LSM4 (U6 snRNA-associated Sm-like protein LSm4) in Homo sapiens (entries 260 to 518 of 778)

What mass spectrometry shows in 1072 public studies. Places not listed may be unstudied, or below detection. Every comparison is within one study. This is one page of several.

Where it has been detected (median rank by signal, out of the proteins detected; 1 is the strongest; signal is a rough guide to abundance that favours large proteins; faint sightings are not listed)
* brain: rank 1500 of 5100 (3 studies, 1400 to 3600)
* gastric cancer cell lines: rank 1900 of 7500 (1 study)
* foreskin fibroblasts: rank 1500 of 5100 (2 studies, 1400 to 1600)
* MDA-MB-231 cells: rank 1500 of 4700 (33 studies, middle half 1200 to 2200)
* anterior lens capsule: rank 1600 of 5500 (1 study)
* head and neck squamous cell carcinoma tumor: rank 2100 of 9200 (1 study)
* colorectal tumor: rank 1700 of 6100 (3 studies, 1500 to 3400)
* cancer cell lines: rank 1800 of 6900 (2 studies, 1700 to 1900)
* JHOC-5 cells: rank 1800 of 6900 (2 studies, 1200 to 2400)
* microglia: rank 1800 of 7200 (1 study)
* primary hepatocytes: rank 1600 of 5400 (2 studies, 1400 to 1800)
* skeletal muscle fibers: rank 1200 of 2800 (2 studies, 1000 to 1300)
* iPSC-derived myoblasts: rank 1700 of 5700 (1 study)
* RC-K8 cells: rank 1900 of 7800 (1 study)
* A549-ACE2 cells: rank 1700 of 5700 (3 studies, 1600 to 4000)
* MOLT-16 cells: rank 1300 of 3400 (1 study)
* OCI-Ly1 cells: rank 2000 of 7900 (1 study)
* 293T cells: rank 1600 of 5400 (2 studies, 1300 to 1900)
* KCNR cells: rank 2100 of 8700 (1 study)
* SET-2 cells: rank 1700 of 5900 (1 study)
* H441 cells: rank 2000 of 7700 (2 studies, 1100 to 2800)
* T47D cells: rank 1500 of 4300 (6 studies, 1100 to 2100)
* breast tumor: rank 1400 of 3900 (4 studies, 540 to 3500)
* HPNE cells: rank 1600 of 4900 (1 study)
* neural stem cell spheroids: rank 1100 of 2600 (1 study)
* A431/CCKBR cells: rank 1300 of 3500 (1 study)
* tumor pericytes: rank 1700 of 5600 (1 study)
* astrocytes (Homo sapiens with Human immunodeficiency virus 1 with Severe acute respiratory syndrome coronavirus 2): rank 1700 of 5600 (1 study)
* U1 cells (Homo sapiens with Human immunodeficiency virus 1): rank 1800 of 6400 (1 study)
* OV231 cells: rank 1900 of 7200 (1 study)
* iPSC-derived dopaminergic neurons: rank 2100 of 8800 (1 study)
* SK-N-BE(2) cells (Homo sapiens with Human alphaherpesvirus 3): rank 1700 of 5600 (1 study)
* Mono-Mac-6 cells: rank 1700 of 6000 (1 study)
* endothelial cells: rank 1500 of 4300 (1 study)
* ME-1 cells: rank 1700 of 5800 (1 study)
* liver metastasis: rank 1900 of 7000 (1 study)
* KG-1a cells: rank 1700 of 6000 (1 study)
* OKF6/TERT1 cells: rank 1500 of 4100 (1 study)
* sputum: rank 1100 of 2600 (1 study)
* T24 cells: rank 2000 of 7700 (2 studies, 1500 to 2500)
* MOLM-13 cells: rank 1700 of 5800 (3 studies, 1700 to 1900)
* SKM-1 cells: rank 1800 of 6000 (1 study)
* CD34+ bone marrow cells: rank 1500 of 4100 (1 study)
* PNT1A cells: rank 1700 of 5300 (1 study)
* blood neutrophils: rank 1400 of 3800 (9 studies, middle half 1200 to 1600)
* 293T cells (Homo sapiens with Severe acute respiratory syndrome coronavirus 2): rank 2000 of 7600 (1 study)
* astrocytes (Homo sapiens with Severe acute respiratory syndrome coronavirus 2): rank 1700 of 5600 (1 study)
* H226 cells: rank 1300 of 3100 (1 study)
* BEAS-2B cells: rank 1700 of 5100 (2 studies, 1500 to 1800)
* iPSC-derived macrophages: rank 1700 of 5300 (3 studies, 1600 to 3400)
* cultured cancer cells: rank 2100 of 8300 (1 study)
* HSMM-C3 cells: rank 1500 of 4100 (1 study)
* DLD-1 cells: rank 1500 of 4200 (8 studies, middle half 1200 to 1700)
* PANC-1 and stellate cell co-culture: rank 1100 of 2200 (1 study)
* myocardium: rank 1800 of 6000 (1 study)
* monocytes: rank 1400 of 3400 (2 studies, 1200 to 1600)
* GAMG cells: rank 1900 of 7000 (2 studies, 1500 to 2400)
* UM-UC-3 cells: rank 1700 of 5200 (1 study)
* OCI-AML2 cells: rank 1700 of 5200 (2 studies)
* BPH1 cells: rank 940 of 1600 (1 study)
* OECM-1 cells: rank 1900 of 6700 (1 study)
* HT-1080 cells: rank 1700 of 5000 (5 studies, 1200 to 3000)
* MAST109 cells: rank 2200 of 8700 (1 study)
* aortic smooth muscle cells: rank 1700 of 5300 (1 study)
* Huh-7 Lunet cells: rank 1200 of 2700 (1 study)
* iPSC-derived neuronal cells: rank 2100 of 7600 (1 study)
* Panc-1 cells: rank 1900 of 6200 (6 studies, 1000 to 2800)
* U2OS cells: rank 1700 of 5200 (16 studies, middle half 1100 to 2100)
* HEL92.1.7 cells: rank 1800 of 5800 (1 study)
* tumor interstitial fluid: rank 1100 of 2200 (1 study)
* iPSC-derived cardiac cells: rank 2000 of 6800 (1 study)
* dermal lymphatic endothelial cells: rank 1600 of 4600 (1 study)
* thyroid: rank 1100 of 1900 (2 studies)
* iPSC-derived midbrain dopaminergic neurons: rank 2000 of 6800 (2 studies, 1900 to 2100)
* RD cells (Homo sapiens with Enterovirus A71): rank 1200 of 2600 (1 study)
* A549-ACE2 cells (Homo sapiens with Severe acute respiratory syndrome-related coronavirus): rank 1800 of 5700 (1 study)
* U251 cells: rank 2000 of 6600 (2 studies, 1200 to 2800)
* SNU-387 cells: rank 1900 of 6300 (2 studies, 1300 to 2600)
* bronchial epithelial cells: rank 1500 of 3700 (1 study)
* RCC4 cells: rank 2000 of 6300 (1 study)
* brainstem organoids: rank 1300 of 3000 (1 study)
* kidney: rank 1300 of 3000 (3 studies, 640 to 1600)
* medulloblastoma tumor: rank 2200 of 8300 (1 study)
* CD4+CCR6+ T cells: rank 1700 of 5000 (1 study)
* choroid plexus organoids: rank 2000 of 6300 (1 study)
* esophagus: rank 1900 of 5800 (3 studies, 1300 to 2100)
* Ewing sarcoma xenograft tumors (Homo sapiens with Mus musculus): rank 1800 of 5600 (1 study)
* internal thoracic artery endothelial cells: rank 1400 of 3000 (1 study)
* A549 cells (Homo sapiens with Influenza A virus): rank 2300 of 8600 (3 studies, 1400 to 4100)
* CD34+ hematopoietic stem/progenitor cells: rank 2100 of 7000 (1 study)
* nasal mucosa: rank 1600 of 4000 (1 study)
* cultured breast cell line: rank 2100 of 6900 (1 study)
* soleus muscle: rank 1500 of 3600 (1 study)
* Huh7 cells (Homo sapiens with SARS coronavirus): rank 2000 of 6500 (1 study)
* dermal fibroblasts: rank 1900 of 5700 (8 studies, middle half 1700 to 2400)
* glioblastoma cells: rank 2100 of 6800 (4 studies, 1700 to 3200)
* MDA-MB-468 cells: rank 1900 of 5600 (5 studies, 1200 to 3500)
* SIG-M5 cells: rank 1900 of 5800 (1 study)
* PLB-985 cells: rank 1900 of 5900 (1 study)
* cardiac organoids: rank 1800 of 5200 (2 studies, 1200 to 2400)
* transplanted colon organoids: rank 1700 of 4700 (1 study)
* cerebral organoids: rank 2000 of 6100 (7 studies, 290 to 4800)
* pancreatic tumor: rank 2300 of 8200 (2 studies, 2000 to 2600)
* induced hepatocytes: rank 1900 of 5900 (1 study)
* A549-ACE2 cells (Homo sapiens with Severe acute respiratory syndrome coronavirus 2): rank 1900 of 5700 (3 studies, 1500 to 4100)
* glioblastoma stem cells: rank 1400 of 2900 (2 studies, 1100 to 1700)
* BJ fibroblasts: rank 1300 of 2500 (1 study)
* HUVEC-CS cells: rank 2000 of 5900 (1 study)
* colon: rank 1700 of 4400 (5 studies, 1400 to 2300)
* pluripotent stem cell-derived neurons: rank 1600 of 4100 (1 study)
* Caki-2 cells: rank 1500 of 3300 (1 study)
* cholangiocytes: rank 2200 of 7500 (1 study)
* KG-1 cells: rank 2000 of 6000 (1 study)
* Ewing sarcoma cells: rank 2200 of 7300 (1 study)
* Mast97 cells: rank 2400 of 8700 (1 study)
* adipose tissue mast cells: rank 1400 of 3000 (1 study)
* cortical plate: rank 1300 of 2600 (1 study)
* MM6 cells: rank 2000 of 5900 (1 study)
* C-28/I2 cells: rank 1600 of 3800 (1 study)
* DU145 cells: rank 2000 of 6200 (2 studies, 1100 to 2900)
* SW1463 cells: rank 2400 of 8600 (1 study)
* H1975 cells: rank 1400 of 3000 (1 study)
* Hs 578T cells: rank 1900 of 5600 (2 studies, 1600 to 2300)
* cardiac fibroblasts: rank 1500 of 3200 (2 studies, 1300 to 1600)
* stem cell-derived cardiomyocyte aggregates: rank 1600 of 4000 (1 study)
* Calu-3 cells: rank 2200 of 7400 (2 studies, 1900 to 2600)
* HFF-1 cells (Homo sapiens with Human betaherpesvirus 5): rank 1900 of 5100 (1 study)
* MO3.13 cells: rank 1300 of 2400 (2 studies, 820 to 1800)
* Caki-1 cells: rank 1500 of 3400 (1 study)
* Ishikawa cells: rank 1900 of 5400 (2 studies, 1400 to 2500)
* OVCAR-8 cells: rank 2000 of 6000 (3 studies, 930 to 4400)
* monocyte-derived macrophages: rank 2000 of 5700 (7 studies, 980 to 2800)
* iPSC-derived neural cells: rank 2400 of 8300 (1 study)
* U937 cells: rank 2000 of 5400 (6 studies, 1300 to 3400)
* neutrophils: rank 1700 of 4100 (2 studies, 1300 to 2200)
* ARPE-19 cells: rank 2200 of 6600 (2 studies, 1600 to 2800)
* cartilage chondrocytes: rank 1500 of 3100 (1 study)
* HaCaT cells: rank 1700 of 3900 (5 studies, 890 to 2000)
* cerebellum: rank 1500 of 3100 (2 studies, 1100 to 1900)
* endometrium: rank 1700 of 4000 (1 study)
* RPE1 cells: rank 1800 of 4600 (3 studies, 1800 to 1900)
* HPDE cells: rank 1400 of 2500 (1 study)
* induced regulatory T cells: rank 1600 of 3500 (1 study)
* ACHN cells: rank 1600 of 3400 (1 study)
* skin mast cells: rank 1500 of 2900 (1 study)
* NCI-H1650 cells: rank 1600 of 3300 (1 study)
* NALM-6 cells: rank 2500 of 8100 (1 study)
* A-498 cells: rank 2000 of 5300 (2 studies, 1700 to 2300)
* H4 neuroglioma cells: rank 1600 of 3500 (1 study)
* mesenchymal stem cells: rank 2300 of 6900 (2 studies, 1200 to 3400)
* skin fibroblasts: rank 2000 of 5000 (4 studies, 1500 to 2700)
* triple-negative breast cancer cells: rank 1300 of 2300 (1 study)
* WaGa cells (Homo sapiens with Merkel cell polyomavirus): rank 1800 of 4200 (1 study)
* gingival fibroblasts (Homo sapiens with Human alphaherpesvirus 1): rank 2000 of 5200 (1 study)
* Panc 10.05 cells: rank 2100 of 5500 (1 study)
* MDA-MB-415 cells: rank 1800 of 4000 (1 study)
* pancreatic ductal adenocarcinoma xenograft (Homo sapiens with Mus musculus): rank 1500 of 2800 (1 study)
* N/TERT keratinocytes: rank 1900 of 4700 (1 study)
* enteroids: rank 2200 of 6300 (1 study)
* C1R cells: rank 1300 of 2200 (1 study)
* oral squamous cell carcinoma: rank 1900 of 4600 (1 study)
* pancreatic islets: rank 1900 of 4700 (3 studies, 1500 to 4000)
* UT-7 cells: rank 2200 of 5900 (1 study)
* IGROV1 cells: rank 2000 of 5200 (1 study)
* pelvis: rank 2100 of 5400 (1 study)
* KM12L4a cells: rank 2100 of 5600 (1 study)
* HFF-1 cells: rank 2000 of 4700 (4 studies, 1700 to 2300)
* podocytes: rank 1400 of 2400 (1 study)
* testis: rank 2200 of 5700 (1 study)
* ML-2 cells: rank 2200 of 5800 (1 study)
* keratinocytes: rank 1800 of 4100 (4 studies, 1200 to 2000)
* valve interstitial cells: rank 2500 of 7600 (1 study)
* synovial fibroblasts: rank 1800 of 4100 (2 studies, 1400 to 2200)
* NB1 cells: rank 2600 of 8300 (2 studies, 1700 to 3600)
* RH36 cells: rank 1900 of 4300 (1 study)
* neuroblastoma cells: rank 1800 of 3800 (1 study)
* D283 Med cells: rank 2800 of 9600 (1 study)
* A549 cells (Homo sapiens with Human adenovirus C serotype 5): rank 2200 of 5600 (1 study)
* HPAF-II cells: rank 1500 of 2700 (3 studies, 1100 to 1700)
* urinary bladder: rank 2000 of 4600 (1 study)
* NCI-H23 cells: rank 2300 of 6100 (2 studies, 1400 to 3100)
* fibroblasts (Homo sapiens with human cytomegalovirus): rank 2400 of 6600 (1 study)
* pancreas: rank 1700 of 3600 (4 studies, 1700 to 2200)
* colon goblet cells: rank 2400 of 6800 (1 study)
* VCaP cells: rank 2300 of 6300 (2 studies, 1900 to 2800)
* trophoblast stem cells: rank 2100 of 5200 (2 studies, 1700 to 2600)
* astrocytes: rank 2200 of 5600 (1 study)
* pericytes (Homo sapiens with Severe acute respiratory syndrome coronavirus 2): rank 2400 of 6500 (1 study)
* OE19 cells: rank 1700 of 3200 (1 study)
* Purkinje cells: rank 1700 of 3400 (1 study)
* bone marrow mesenchymal progenitor cells: rank 1700 of 3500 (1 study)
* A549 cells: rank 2300 of 6300 (24 studies, middle half 1500 to 2700)
* heart left ventricle: rank 2400 of 6800 (2 studies, 2400 to 2500)
* KGN cells: rank 1900 of 4100 (3 studies, 1600 to 2200)
* bone marrow mesenchymal stem cells: rank 2200 of 5500 (2 studies)
* coronary artery smooth muscle cells: rank 1800 of 3600 (2 studies, 1500 to 2100)
* adipose-derived stem cells: rank 1600 of 3100 (1 study)
* lung tumor: rank 2000 of 4700 (5 studies, 1800 to 4600)
* RS4;11 cells: rank 2300 of 5800 (1 study)
* iPS cells: rank 2000 of 4300 (3 studies, 1400 to 2500)
* AC16 cells (Homo sapiens with Severe acute respiratory syndrome coronavirus 2): rank 2000 of 4400 (1 study)
* tumor: rank 2400 of 6200 (1 study)
* KMS-34 cells: rank 2100 of 4700 (1 study)
* PEO1 cells: rank 2400 of 6300 (1 study)
* Huh7 cells (Homo sapiens with Severe acute respiratory syndrome coronavirus 2): rank 2300 of 5900 (2 studies, 2100 to 2500)
* pancreatic duct-like organoids: rank 2200 of 5200 (2 studies, 1500 to 2800)
* iPSC-derived astrocytes (Homo sapiens with JC polyomavirus): rank 2600 of 7600 (1 study)
* myotubes: rank 1800 of 3500 (2 studies, 1200 to 2400)
* Hep3B2.1-7 cells: rank 2500 of 6600 (1 study)
* HFFF2 cells (Homo sapiens with Human betaherpesvirus 5): rank 2500 of 6800 (1 study)
* pancreatic cancer cells: rank 2400 of 6300 (3 studies, 1100 to 3900)
* CuFi-5 cells: rank 1800 of 3700 (1 study)
* myoblasts: rank 1600 of 2700 (2 studies, 1100 to 2000)
* SKOV3-IP1 cells: rank 2400 of 6300 (1 study)
* OMM2.3 cells: rank 1800 of 3300 (1 study)
* MRC-5 cells: rank 1800 of 3500 (1 study)
* colorectal adenoma: rank 2200 of 5200 (2 studies, 1400 to 3000)
* pericytes (Homo sapiens with Human immunodeficiency virus 1 with Severe acute respiratory syndrome coronavirus 2): rank 2500 of 6500 (1 study)
* aortic valve: rank 1900 of 3800 (1 study)
* tonsil: rank 2200 of 5000 (1 study)
* A673 cells: rank 2400 of 5900 (2 studies, 2000 to 2700)
* adrenal gland: rank 2600 of 6900 (2 studies, 2500 to 2600)
* SK-N-SH cells (Homo sapiens with West Nile virus): rank 1800 of 3200 (1 study)
* skin: rank 2000 of 4200 (6 studies, 1700 to 3600)
* renal proximal tubular epithelial cells: rank 2500 of 6400 (1 study)
* activated CD4+ T cells: rank 1800 of 3400 (1 study)
* naive pluripotent stem cells: rank 2000 of 4300 (1 study)
* interventricular septum: rank 2300 of 5400 (1 study)
* urothelial tumoroids: rank 1900 of 3800 (1 study)
* epidermal keratinocytes: rank 1800 of 3400 (2 studies, 1200 to 2400)
* HepaRG cells: rank 1500 of 2400 (1 study)
* fibroblasts: rank 2600 of 6800 (5 studies, 760 to 4200)
* renal proximal tubular epithelial cells (Homo sapiens with BK polyomavirus): rank 2500 of 6400 (1 study)
* ES-2 cells: rank 2200 of 4800 (1 study)
* ileum: rank 1900 of 3500 (1 study)
* H1792 cells: rank 1700 of 2900 (1 study)
* SK-N-SH cells (Homo sapiens with Japanese encephalitis virus): rank 1800 of 3200 (1 study)
* SNU-C5 cells (Homo sapiens with Escherichia coli): rank 3000 of 9100 (1 study)
* LN-18 cells: rank 1500 of 2300 (1 study)
* jejunal enteroids: rank 2600 of 6700 (1 study)
* Capan-2 cells: rank 1500 of 2400 (3 studies, 1500 to 1600)
* jejunal enterocytes: rank 2500 of 6200 (1 study)
* cervical squamous cell carcinoma cells: rank 2500 of 6300 (1 study)
* differentiated neural progenitor cells: rank 2400 of 5900 (1 study)
* HPAC cells: rank 2100 of 4300 (2 studies, 1500 to 2700)
* meningioma: rank 1500 of 2100 (1 study)
* JJN-3 cells: rank 3000 of 8400 (1 study)
* bone marrow leukemic blasts: rank 1500 of 2200 (1 study)
* luminal progenitor cells: rank 2500 of 5800 (1 study)
* SK-OV-3 cells: rank 2100 of 4400 (4 studies, 180 to 2400)
* HFFF-TERT fibroblasts (Homo sapiens with Vaccinia virus): rank 2700 of 6900 (2 studies, 1900 to 3500)
* circulating osteoprogenitor cells: rank 1700 of 2900 (1 study)
* HCC1937 cells: rank 2100 of 4100 (1 study)
* HFFF-TERT fibroblasts: rank 2700 of 6900 (2 studies, 1900 to 3500)
* RPTEC/TERT1 cells: rank 1900 of 3300 (2 studies, 1700 to 2100)
* WM-266-4 cells: rank 1600 of 2500 (1 study)
* osteoblasts: rank 2700 of 7100 (1 study)
* SUIT-2 cells: rank 1600 of 2500 (1 study)
* LN-229 cells: rank 1800 of 2900 (1 study)